## Gasterosteus aculeatus G3PCV6 (SERPIN domain-containing protein)

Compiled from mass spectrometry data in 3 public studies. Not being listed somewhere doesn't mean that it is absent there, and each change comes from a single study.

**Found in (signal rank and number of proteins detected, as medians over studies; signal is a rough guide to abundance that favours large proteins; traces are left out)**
- body cavity fluid (Gasterosteus aculeatus with Schistocephalus solidus) — rank 11 of 180 (1 study)
- body cavity fluid — rank 13 of 150 (1 study)
- gill — rank 230 of 1200 (1 study)
- liver — rank 250 of 710 (1 study)